## Putative pseudouridine synthase B0024.11 (B0024.11), Caenorhabditis elegans

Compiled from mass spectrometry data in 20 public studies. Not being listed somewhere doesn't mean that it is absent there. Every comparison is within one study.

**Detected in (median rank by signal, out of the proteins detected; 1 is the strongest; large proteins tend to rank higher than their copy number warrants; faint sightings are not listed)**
* young adult: #1100 of 5200 (2 studies, 680 to 1500)
* whole animal: #1300 of 5000 (3 studies, 1200 to 1700)
* L4 larva: #1700 of 6000 (1 study)
* larva: #1600 of 3300 (1 study)
* whole body: #2000 of 5200 (6 studies, 1500 to 2600)
* whole organism: #2200 of 4100 (6 studies, 1700 to 3400)
* dauer larva: #1900 of 3100 (1 study)

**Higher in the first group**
* single whole adult Caenorhabditis elegans worms | adult day 10 vs adult day 1 | 1.5-fold (n=10)
* whole adult Caenorhabditis elegans worms fed E. coli HT115 | tif-1A RNAi vs control RNAi at adult day 12 | 1.7-fold (n=5)
* whole adult Caenorhabditis elegans worms fed E. coli HT115 | ncl-1 RNAi vs control RNAi at adult day 2 | 1.6-fold (n=5)
* whole adult Caenorhabditis elegans worms fed E. coli HT115 | ncl-1 RNAi vs control RNAi at adult day 6 | 2-fold (n=5)
* whole adult Caenorhabditis elegans worms fed E. coli HT115 | ncl-1 RNAi vs control RNAi at adult day 12 | 2.4-fold (n=5)

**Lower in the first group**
* whole adult Caenorhabditis elegans worms fed E. coli HT115 | adult day 12 vs adult day 2, both control RNAi | 1.5-fold (n=5)

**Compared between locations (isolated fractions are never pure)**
* Caenorhabditis elegans | gonad vs intestine, tissue pooled from five worms | 5.4-fold higher (n=4)